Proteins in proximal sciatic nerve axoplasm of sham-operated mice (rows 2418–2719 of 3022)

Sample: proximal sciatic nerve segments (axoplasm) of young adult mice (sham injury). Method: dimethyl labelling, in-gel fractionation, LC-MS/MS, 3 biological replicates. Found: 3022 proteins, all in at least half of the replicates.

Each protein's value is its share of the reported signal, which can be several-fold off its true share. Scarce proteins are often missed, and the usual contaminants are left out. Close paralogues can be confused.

- Dnajc5 (DnaJ homolog subfamily C member 5): 6.7 ppm, detected in 2 of 3
- Ccdc43 (Coiled-coil domain-containing protein 43): 6.7 ppm
- Mlec (Malectin): 6.7 ppm
- Tbc1d13 (TBC1 domain family member 13): 6.7 ppm, detected in 2 of 3
- Pus7 (Pseudouridylate synthase 7 homolog): 6.7 ppm
- Plxdc1 (Plexin domain-containing protein 1): 6.7 ppm
- Cog5 (Conserved oligomeric Golgi complex subunit 5): 6.7 ppm, detected in 2 of 3
- Rgs10 (Regulator of G-protein signaling 10): 6.7 ppm
- Smtn (Smoothelin): 6.6 ppm
- Nsun2 (RNA cytosine C(5)-methyltransferase NSUN2): 6.6 ppm
- Bid (BH3-interacting domain death agonist): 6.6 ppm
- Esyt2 (Extended synaptotagmin-2): 6.6 ppm
- Scin (Scinderin): 6.6 ppm
- Add1 (Alpha-adducin): 6.6 ppm, detected in 2 of 3
- Arl2bp (ADP-ribosylation factor-like protein 2-binding protein): 6.6 ppm
- Eif4e3 (Eukaryotic translation initiation factor 4E type 3): 6.6 ppm
- Lgals9 (Galectin-9): 6.6 ppm
- C1qa (Complement C1q subcomponent subunit A): 6.6 ppm
- Rbp4 (Retinol-binding protein 4): 6.5 ppm
- Prkag2 (5'-AMP-activated protein kinase subunit gamma-2): 6.5 ppm, detected in 2 of 3
- Septin3 (Neuronal-specific septin-3): 6.5 ppm
- Becn1 (Beclin-1): 6.5 ppm
- Wdr54 (WD repeat-containing protein 54): 6.4 ppm
- ENSMUSP00000110460: 6.4 ppm
- Idh2 (Isocitrate dehydrogenase [NADP], mitochondrial): 6.4 ppm, detected in 2 of 3
- Specc1 (Cytospin-B): 6.4 ppm
- Vps4a (Vacuolar protein sorting-associated protein 4A): 6.4 ppm, detected in 2 of 3
- Cdr2l (Cerebellar degeneration-related protein 2-like): 6.4 ppm
- Myh1 (Myosin-1): 6.4 ppm
- Sf3b6 (Splicing factor 3B subunit 6): 6.4 ppm
- Sub1 (Activated RNA polymerase II transcriptional coactivator p15): 6.4 ppm, detected in 2 of 3
- Lsm1 (U6 snRNA-associated Sm-like protein LSm1): 6.3 ppm
- Rpl36 (Large ribosomal subunit protein eL36): 6.3 ppm, detected in 2 of 3
- Mycbp (c-Myc-binding protein): 6.3 ppm
- Uprt (Uracil phosphoribosyltransferase homolog): 6.3 ppm, detected in 2 of 3
- ENSMUSP00000122550: 6.2 ppm
- Atp5pb (ATP synthase peripheral stalk subunit b, mitochondrial): 6.2 ppm, detected in 2 of 3
- Aspn (Asporin): 6.2 ppm
- Fam114a2 (Protein FAM114A2): 6.2 ppm, detected in 2 of 3
- Gstk1 (Glutathione S-transferase kappa 1): 6.2 ppm
- Papss1 (Bifunctional 3'-phosphoadenosine 5'-phosphosulfate synthase 1): 6.2 ppm
- Ddhd2 (Triacylglycerol hydrolase DDHD2): 6.2 ppm
- Phldb1 (Pleckstrin homology-like domain family B member 1): 6.2 ppm, detected in 2 of 3
- Por (NADPH--cytochrome P450 reductase): 6.1 ppm, detected in 2 of 3
- Armt1 (Damage-control phosphatase ARMT1): 6.1 ppm
- Ubash3b (Ubiquitin-associated and SH3 domain-containing protein B): 6.1 ppm, detected in 2 of 3
- Idh3a (Isocitrate dehydrogenase [NAD] subunit alpha, mitochondrial): 6.1 ppm
- Tle5 (TLE family member 5): 6 ppm
- Plekhf1 (Pleckstrin homology domain-containing family F member 1): 6 ppm, detected in 2 of 3
- Mxra8 (Matrix remodeling-associated protein 8): 6 ppm
- Ctnnbl1 (Beta-catenin-like protein 1): 6 ppm
- ENSMUSP00000075279: 6 ppm, detected in 2 of 3
- Srp54 (Signal recognition particle subunit SRP54): 6 ppm, detected in 2 of 3
- Ralbp1 (RalA-binding protein 1): 6 ppm, detected in 2 of 3
- Limd2 (LIM domain-containing protein 2): 5.9 ppm, detected in 2 of 3
- Sar1b (Small COPII coat GTPase SAR1B): 5.9 ppm
- Set (Protein SET): 5.9 ppm
- Thnsl2 (Threonine synthase-like 2): 5.9 ppm
- Fhip2a (FHF complex subunit HOOK interacting protein 2A): 5.8 ppm
- Pym1 (Partner of Y14 and mago): 5.8 ppm
- Gjc3 (Gap junction gamma-3 protein): 5.8 ppm, detected in 2 of 3
- Pgghg (Protein-glucosylgalactosylhydroxylysine glucosidase): 5.8 ppm
- ENSMUSP00000100168: 5.8 ppm, detected in 2 of 3
- ENSMUSP00000023965: 5.8 ppm, detected in 2 of 3
- Ubl3 (Ubiquitin-like protein 3): 5.8 ppm
- Nck2 (Cytoplasmic protein NCK2): 5.8 ppm, detected in 2 of 3
- Bloc1s1 (Biogenesis of lysosome-related organelles complex 1 subunit 1): 5.8 ppm
- ENSMUSP00000117160: 5.8 ppm
- Ensa (Alpha-endosulfine): 5.8 ppm
- Txnl4a (Thioredoxin-like protein 4A): 5.7 ppm
- Prkra (Interferon-inducible double-stranded RNA-dependent protein kinase activator A): 5.7 ppm, detected in 2 of 3
- ENSMUSP00000036705: 5.7 ppm, detected in 2 of 3
- Polr2h (DNA-directed RNA polymerases I, II, and III subunit RPABC3): 5.7 ppm
- Aida (Axin interactor, dorsalization-associated protein): 5.7 ppm
- ENSMUSP00000133360: 5.7 ppm, detected in 2 of 3
- Wdr18 (WD repeat-containing protein 18): 5.7 ppm, detected in 2 of 3
- Akt1s1 (Proline-rich AKT1 substrate 1): 5.7 ppm
- ENSMUSP00000114540: 5.7 ppm
- Pde1b (Dual specificity calcium/calmodulin-dependent 3',5'-cyclic nucleotide phosphodiesterase 1B): 5.7 ppm, detected in 2 of 3
- Taok3 (Serine/threonine-protein kinase TAO3): 5.6 ppm
- Prdx3 (Thioredoxin-dependent peroxide reductase, mitochondrial): 5.6 ppm
- Bcl2l1 (Bcl-2-like protein 1): 5.6 ppm, detected in 2 of 3
- Tkfc (Triokinase/FMN cyclase): 5.6 ppm
- ENSMUSP00000034311: 5.5 ppm
- Gopc (Golgi-associated PDZ and coiled-coil motif-containing protein): 5.5 ppm, detected in 2 of 3
- Nt5c3b (7-methylguanosine phosphate-specific 5'-nucleotidase): 5.5 ppm
- Itga5 (Integrin alpha-5): 5.5 ppm
- Numbl (Numb-like protein): 5.5 ppm, detected in 2 of 3
- Rab22a/Rab31 (Ras-related protein Rab-22A): 5.5 ppm, detected in 2 of 3
- Trappc4 (Trafficking protein particle complex subunit 4): 5.5 ppm
- Nfyc (Nuclear transcription factor Y subunit gamma): 5.5 ppm
- Gmeb2 (Glucocorticoid modulatory element-binding protein 2): 5.5 ppm
- Ptprf (Receptor-type tyrosine-protein phosphatase F): 5.5 ppm
- Cfdp1 (Craniofacial development protein 1): 5.4 ppm, detected in 2 of 3
- ENSMUSP00000092538: 5.4 ppm
- Lsm14a (Protein LSM14 homolog A): 5.4 ppm
- Ppfia3 (Liprin-alpha-3): 5.4 ppm, detected in 2 of 3
- Ap3m1 (AP-3 complex subunit mu-1): 5.4 ppm, detected in 2 of 3
- Fam98a (Protein FAM98A): 5.3 ppm
- Mast1 (Microtubule-associated serine/threonine-protein kinase 1): 5.3 ppm
- Gne (Bifunctional UDP-N-acetylglucosamine 2-epimerase/N-acetylmannosamine kinase): 5.3 ppm
- Mst1 (Hepatocyte growth factor-like protein): 5.3 ppm, detected in 2 of 3
- Llgl1 (Lethal(2) giant larvae protein homolog 1): 5.3 ppm
- Caskin1 (Caskin-1): 5.3 ppm
- Elmo1 (Engulfment and cell motility protein 1): 5.2 ppm, detected in 2 of 3
- Ppp3cb (Serine/threonine-protein phosphatase 2B catalytic subunit beta isoform): 5.2 ppm
- Uqcrc2 (Cytochrome b-c1 complex subunit 2, mitochondrial): 5.2 ppm
- Safb (Scaffold attachment factor B1): 5.2 ppm
- Nt5c2 (Cytosolic purine 5'-nucleotidase): 5.2 ppm, detected in 2 of 3
- Borcs7 (BLOC-1-related complex subunit 7): 5.2 ppm
- Phf5a (PHD finger-like domain-containing protein 5A): 5.2 ppm, detected in 2 of 3
- Myo6 (Unconventional myosin-VI): 5.1 ppm, detected in 2 of 3
- ENSMUSP00000113377: 5.1 ppm
- Cnpy2 (Protein canopy homolog 2): 5.1 ppm
- Ppil3 (Peptidyl-prolyl cis-trans isomerase-like 3): 5.1 ppm, detected in 2 of 3
- Atp2b4 (Plasma membrane calcium-transporting ATPase 4): 5.1 ppm
- Hspa9 (Stress-70 protein, mitochondrial): 5.1 ppm
- Nelfb (Negative elongation factor B): 5.1 ppm, detected in 2 of 3
- Megf9 (Multiple epidermal growth factor-like domains protein 9): 5.1 ppm
- ENSMUSP00000027532: 5.1 ppm
- Ubl5 (Ubiquitin-like protein 5): 5 ppm
- Spag7 (Sperm-associated antigen 7): 5 ppm
- Strn (Striatin): 5 ppm, detected in 2 of 3
- Arl5a/Arl5b (ADP-ribosylation factor-like protein 5A): 5 ppm, detected in 2 of 3
- Sorcs2 (VPS10 domain-containing receptor SorCS2): 4.9 ppm
- Gpx7 (Glutathione peroxidase 7): 4.9 ppm
- ENSMUSP00000112826: 4.9 ppm
- ENSMUSP00000134280: 4.9 ppm
- ENSMUSP00000002881: 4.9 ppm, detected in 2 of 3
- Necab1 (N-terminal EF-hand calcium-binding protein 1): 4.9 ppm
- Txlna (Alpha-taxilin): 4.9 ppm, detected in 2 of 3
- Herc4 (Probable E3 ubiquitin-protein ligase HERC4): 4.9 ppm, detected in 2 of 3
- Cdkn2c (Cyclin-dependent kinase 4 inhibitor C): 4.9 ppm, detected in 2 of 3
- ENSMUSP00000041902: 4.9 ppm
- Map7d1 (MAP7 domain-containing protein 1): 4.9 ppm
- Plekho2 (Pleckstrin homology domain-containing family O member 2): 4.9 ppm
- Spin1 (Spindlin-1): 4.9 ppm
- Mlip (Muscular LMNA-interacting protein): 4.8 ppm
- Nbea (Neurobeachin): 4.8 ppm
- Tmpo (Lamina-associated polypeptide 2, isoforms alpha/zeta): 4.8 ppm, detected in 2 of 3
- Aspscr1 (Tether containing UBX domain for GLUT4): 4.8 ppm, detected in 2 of 3
- F8a1 (40-kDa huntingtin-associated protein): 4.8 ppm, detected in 2 of 3
- Ppie (Peptidyl-prolyl cis-trans isomerase E): 4.8 ppm, detected in 2 of 3
- Macrod1 (ADP-ribose glycohydrolase MACROD1): 4.8 ppm, detected in 2 of 3
- Copz2 (Coatomer subunit zeta-2): 4.8 ppm
- Iscu (Iron-sulfur cluster assembly enzyme ISCU): 4.8 ppm
- Vps33b (Vacuolar protein sorting-associated protein 33B): 4.7 ppm, detected in 2 of 3
- ENSMUSP00000100292: 4.7 ppm, detected in 2 of 3
- Commd10 (COMM domain-containing protein 10): 4.7 ppm
- Commd3 (COMM domain-containing protein 3): 4.7 ppm
- Baiap2 (BAR/IMD domain-containing adapter protein 2): 4.7 ppm
- Tprkb (EKC/KEOPS complex subunit Tprkb): 4.7 ppm
- Phb2 (Prohibitin-2): 4.7 ppm
- Flot1 (Flotillin-1): 4.7 ppm
- Tango2 (Transport and Golgi organization 2 homolog): 4.7 ppm
- Rassf2 (Ras association domain-containing protein 2): 4.7 ppm
- Cstf2 (Cleavage stimulation factor subunit 2): 4.7 ppm, detected in 2 of 3
- Tax1bp1 (Tax1-binding protein 1 homolog): 4.7 ppm, detected in 2 of 3
- ENSMUSP00000101457: 4.6 ppm
- ENSMUSP00000058990: 4.6 ppm, detected in 2 of 3
- ENSMUSP00000124093: 4.6 ppm
- Acap2 (Arf-GAP with coiled-coil, ANK repeat and PH domain-containing protein 2): 4.6 ppm
- Wbp11 (WW domain-binding protein 11): 4.6 ppm
- Ifi211 (Interferon-activable protein 211): 4.6 ppm
- P2rx7 (P2X purinoceptor 7): 4.5 ppm
- Il6st (Interleukin-6 receptor subunit beta): 4.5 ppm, detected in 2 of 3
- Smarcb1 (SWI/SNF-related matrix-associated actin-dependent regulator of chromatin subfamily B member 1): 4.5 ppm, detected in 2 of 3
- Shroom2 (Protein Shroom2): 4.5 ppm
- Ankrd13d (Ankyrin repeat domain-containing protein 13D): 4.5 ppm
- Gspt2 (Eukaryotic peptide chain release factor GTP-binding subunit ERF3B): 4.5 ppm
- ENSMUSP00000109251: 4.5 ppm
- Exoc7 (Exocyst complex component 7): 4.5 ppm, detected in 2 of 3
- Psmg3 (Proteasome assembly chaperone 3): 4.5 ppm, detected in 2 of 3
- Nubp1 (Cytosolic Fe-S cluster assembly factor NUBP1): 4.5 ppm
- Notch2 (Neurogenic locus notch homolog protein 2): 4.5 ppm
- Myl1 (Myosin light chain 1/3, skeletal muscle isoform): 4.4 ppm, detected in 2 of 3
- Clip1 (CAP-Gly domain-containing linker protein 1): 4.4 ppm, detected in 2 of 3
- Eef1e1 (Eukaryotic translation elongation factor 1 epsilon-1): 4.4 ppm
- Tsc22d4 (TSC22 domain family protein 4): 4.4 ppm, detected in 2 of 3
- Ehbp1 (EH domain-binding protein 1): 4.4 ppm
- ENSMUSP00000062528: 4.4 ppm
- Psmd4 (26S proteasome non-ATPase regulatory subunit 4): 4.4 ppm
- Snrpf (Small nuclear ribonucleoprotein F): 4.3 ppm, detected in 2 of 3
- Gm2a (Ganglioside GM2 activator): 4.3 ppm
- Drap1 (Dr1-associated corepressor): 4.3 ppm
- Snx16 (Sorting nexin-16): 4.3 ppm, detected in 2 of 3
- Arfip1 (Arfaptin-1): 4.3 ppm
- Vit (Vitrin): 4.3 ppm
- Zfand6 (AN1-type zinc finger protein 6): 4.3 ppm
- ENSMUSP00000142056: 4.3 ppm
- Dpp9 (Dipeptidyl peptidase 9): 4.3 ppm
- ENSMUSP00000100158: 4.3 ppm, detected in 2 of 3
- Fam177a1 (Protein FAM177A1): 4.3 ppm
- ENSMUSP00000004201: 4.2 ppm, detected in 2 of 3
- Exoc4 (Exocyst complex component 4): 4.2 ppm, detected in 2 of 3
- Psmg1 (Proteasome assembly chaperone 1): 4.2 ppm
- Igf2bp2 (Insulin-like growth factor 2 mRNA-binding protein 2): 4.2 ppm, detected in 2 of 3
- Ctsa (Lysosomal protective protein): 4.2 ppm
- Htatip2 (Protein HTATIP2): 4.2 ppm
- Vash1 (Tubulinyl-Tyr carboxypeptidase 1): 4.2 ppm
- Serpina10 (Protein Z-dependent protease inhibitor): 4.2 ppm
- Mtco2 (Cytochrome c oxidase subunit 2): 4.2 ppm, detected in 2 of 3
- Des (Desmin): 4.2 ppm, detected in 2 of 3
- ENSMUSP00000049541: 4.2 ppm
- Pik3r4 (Phosphoinositide 3-kinase regulatory subunit 4): 4.2 ppm, detected in 2 of 3
- ENSMUSP00000099309: 4.1 ppm
- Cfap20 (Cilia- and flagella-associated protein 20): 4.1 ppm, detected in 2 of 3
- Ccdc102a (Coiled-coil domain-containing protein 102A): 4.1 ppm, detected in 2 of 3
- Akt2 (RAC-beta serine/threonine-protein kinase): 4.1 ppm
- Tdrp (Testis development-related protein): 4.1 ppm, detected in 2 of 3
- ENSMUSP00000082855: 4.1 ppm
- Cbx5 (Chromobox protein homolog 5): 4.1 ppm, detected in 2 of 3
- Commd9 (COMM domain-containing protein 9): 4.1 ppm
- Cep170 (Centrosomal protein of 170 kDa): 4 ppm, detected in 2 of 3
- Snap23 (Synaptosomal-associated protein 23): 4 ppm, detected in 2 of 3
- Ube2q1 (Ubiquitin-conjugating enzyme E2 Q1): 4 ppm
- C7 (Complement component C7): 4 ppm
- Acads (Short-chain specific acyl-CoA dehydrogenase, mitochondrial): 4 ppm, detected in 2 of 3
- Ecm1 (Extracellular matrix protein 1): 4 ppm
- Apod (Apolipoprotein D): 4 ppm, detected in 2 of 3
- Urm1 (Ubiquitin-related modifier 1): 4 ppm
- Sema4g (Semaphorin-4G): 4 ppm, detected in 2 of 3
- Zeb2 (Zinc finger E-box-binding homeobox 2): 4 ppm
- Arhgap26 (Rho GTPase-activating protein 26): 3.9 ppm
- Tbck (TBC domain-containing protein kinase-like protein): 3.9 ppm
- Erlin2 (Erlin-2): 3.9 ppm
- Nfia (Nuclear factor 1 A-type): 3.9 ppm
- Ppp1r12a (Protein phosphatase 1 regulatory subunit 12A): 3.9 ppm
- Ston1 (Stonin-1): 3.9 ppm
- Hibch (3-hydroxyisobutyryl-CoA hydrolase, mitochondrial): 3.9 ppm, detected in 2 of 3
- M6pr (Cation-dependent mannose-6-phosphate receptor): 3.9 ppm, detected in 2 of 3
- Ciao2b (Cytosolic iron-sulfur assembly component 2B): 3.9 ppm
- Dis3l2 (DIS3-like exonuclease 2): 3.9 ppm
- Cd55 (Complement decay-accelerating factor, GPI-anchored): 3.9 ppm
- Dhrs4 (Dehydrogenase/reductase SDR family member 4): 3.9 ppm
- ENSMUSP00000029445: 3.9 ppm, detected in 2 of 3
- Flot2 (Flotillin-2): 3.8 ppm, detected in 2 of 3
- Isg15 (Ubiquitin-like protein ISG15): 3.8 ppm
- ENSMUSP00000042746: 3.8 ppm, detected in 2 of 3
- Efhd1 (EF-hand domain-containing protein D1): 3.8 ppm
- Ubr2 (E3 ubiquitin-protein ligase UBR2): 3.8 ppm
- ENSMUSP00000020174: 3.8 ppm
- Ripor1 (Rho family-interacting cell polarization regulator 1): 3.8 ppm, detected in 2 of 3
- Braf (Serine/threonine-protein kinase B-raf): 3.8 ppm, detected in 2 of 3
- Rbm12 (RNA-binding protein 12): 3.8 ppm
- ENSMUSP00000089781: 3.8 ppm, detected in 2 of 3
- Lamtor1 (Ragulator complex protein LAMTOR1): 3.8 ppm
- ENSMUSP00000048765: 3.7 ppm
- Gldn (Gliomedin): 3.7 ppm
- Zfyve19 (Abscission/NoCut checkpoint regulator): 3.7 ppm
- Chchd2 (Coiled-coil-helix-coiled-coil-helix domain-containing protein 2): 3.7 ppm
- Was (Actin nucleation-promoting factor WAS): 3.7 ppm
- Brsk1 (Serine/threonine-protein kinase BRSK1): 3.7 ppm, detected in 2 of 3
- Atp5f1d (ATP synthase F(1) complex subunit delta, mitochondrial): 3.7 ppm
- Crym (Ketimine reductase mu-crystallin): 3.7 ppm, detected in 2 of 3
- Naga (Alpha-N-acetylgalactosaminidase): 3.7 ppm, detected in 2 of 3
- Tab1 (TGF-beta-activated kinase 1 and MAP3K7-binding protein 1): 3.7 ppm
- Mtmr7 (Phosphatidylinositol-3-phosphate phosphatase MTMR7): 3.7 ppm, detected in 2 of 3
- Zfand2b (AN1-type zinc finger protein 2B): 3.6 ppm
- Hectd3 (E3 ubiquitin-protein ligase HECTD3): 3.6 ppm
- Stag2 (Cohesin subunit SA-2): 3.6 ppm, detected in 2 of 3
- Ear1 (Eosinophil cationic protein 1): 3.6 ppm, detected in 2 of 3
- ENSMUSP00000031637: 3.6 ppm, detected in 2 of 3
- Chid1 (Chitinase domain-containing protein 1): 3.6 ppm, detected in 2 of 3
- Vipas39 (Spermatogenesis-defective protein 39 homolog): 3.6 ppm
- Pkn2 (Serine/threonine-protein kinase N2): 3.6 ppm, detected in 2 of 3
- Camk2b (Calcium/calmodulin-dependent protein kinase type II subunit beta): 3.6 ppm, detected in 2 of 3
- Nup35 (Nucleoporin NUP35): 3.6 ppm
- Wipi1 (WD repeat domain phosphoinositide-interacting protein 1): 3.5 ppm, detected in 2 of 3
- Kcmf1 (E3 ubiquitin-protein ligase KCMF1): 3.5 ppm
- Ncbp1 (Nuclear cap-binding protein subunit 1): 3.5 ppm, detected in 2 of 3
- Rnf114 (E3 ubiquitin-protein ligase RNF114): 3.5 ppm, detected in 2 of 3
- Ankrd13a (Ankyrin repeat domain-containing protein 13A): 3.5 ppm
- Sparcl1 (SPARC-like protein 1): 3.5 ppm
- Fgf2 (Fibroblast growth factor 2): 3.5 ppm
- Coro2a (Coronin-2A): 3.5 ppm, detected in 2 of 3
- Ppip5k2 (Inositol hexakisphosphate and diphosphoinositol-pentakisphosphate kinase 2): 3.5 ppm, detected in 2 of 3
- Crygs (Gamma-crystallin S): 3.5 ppm, detected in 2 of 3
- Efnb1 (Ephrin-B1): 3.5 ppm
- Snx30 (Sorting nexin-30): 3.5 ppm
- Mtfr1l (Mitochondrial fission regulator 1-like): 3.4 ppm
- Wdfy2 (WD repeat and FYVE domain-containing protein 2): 3.4 ppm
- Yes1 (Tyrosine-protein kinase Yes): 3.4 ppm, detected in 2 of 3
- Mob3a (MOB kinase activator 3A): 3.4 ppm
- Xpo5 (Exportin-5): 3.4 ppm
- Tbc1d10a (TBC1 domain family member 10A): 3.4 ppm, detected in 2 of 3
- Igfbp5 (Insulin-like growth factor-binding protein 5): 3.4 ppm, detected in 2 of 3
- Tbc1d8b (TBC1 domain family member 8B): 3.4 ppm, detected in 2 of 3
- Adi1 (Acireductone dioxygenase): 3.4 ppm, detected in 2 of 3
- Rnf7 (RING-box protein 2): 3.4 ppm
- Evl (Ena/VASP-like protein): 3.4 ppm
- Snx15 (Sorting nexin-15): 3.4 ppm, detected in 2 of 3
- Bcap31 (B-cell receptor-associated protein 31): 3.4 ppm
- Fam91a1 (Protein FAM91A1): 3.4 ppm, detected in 2 of 3
- Dhfr (Dihydrofolate reductase): 3.3 ppm
- Synm (Synemin): 3.3 ppm, detected in 2 of 3
- ENSMUSP00000097872: 3.3 ppm, detected in 2 of 3
- Dlgap4 (Disks large-associated protein 4): 3.3 ppm, detected in 2 of 3
- Serpine2 (Glia-derived nexin): 3.3 ppm, detected in 2 of 3
- Dcaf8 (DDB1- and CUL4-associated factor 8): 3.3 ppm, detected in 2 of 3
- Pakap (PALM2-AKAP2 fusion protein): 3.3 ppm, detected in 2 of 3
- Snrnp40 (U5 small nuclear ribonucleoprotein 40 kDa protein): 3.3 ppm